Acidic leucine-rich nuclear phosphoprotein 32-related protein 1 (Os07g0607800) in Oryza sativa

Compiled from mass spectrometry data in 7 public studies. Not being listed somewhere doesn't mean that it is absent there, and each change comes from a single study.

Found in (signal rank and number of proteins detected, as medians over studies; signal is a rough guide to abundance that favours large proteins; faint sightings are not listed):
cultured cells | no. 1000 of 1900 (1 study)
leaf (Oryza sativa with Magnaporthe oryzae) | no. 1600 of 2300 (1 study)
leaf | no. 3000 of 6800 (6 studies, 750 to 6100)

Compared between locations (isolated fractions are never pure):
seed vs leaf, in Oryza sativa: 2.8x lower (n=3)